thrc, Threonine synthase, Schizosaccharomyces pombe

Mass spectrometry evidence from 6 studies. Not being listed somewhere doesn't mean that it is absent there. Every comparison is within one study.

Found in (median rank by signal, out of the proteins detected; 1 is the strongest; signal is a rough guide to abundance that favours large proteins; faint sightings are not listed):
- cultured cells — #150 of 1800 (4 studies, 55 to 240)

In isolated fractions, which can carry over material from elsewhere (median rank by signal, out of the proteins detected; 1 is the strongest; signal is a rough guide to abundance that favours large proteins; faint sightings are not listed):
- cultured cells, culture medium — #470 of 2800 (1 study)

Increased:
- culture medium of Schizosaccharomyces pombe cells grown in defined synthetic medium for 12 h; phosphate starvation for 12 h vs phosphate-replete medium: 2.8× (n=3)

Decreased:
- fission yeast p41-nmt1:slp1 cells grown in EMM; thiamine (6 h, slp1 repression) vs 0 h: 1.5× (n=4)
- Schizosaccharomyces pombe whole-cell lysates; phosphate-free medium for 8 h vs before starvation: 1.3×
- Schizosaccharomyces pombe whole-cell lysates; phosphate-free medium for 12 h vs before starvation: 1.3×
- Schizosaccharomyces pombe whole-cell lysates; phosphate-free medium for 24 h vs before starvation: 1.6×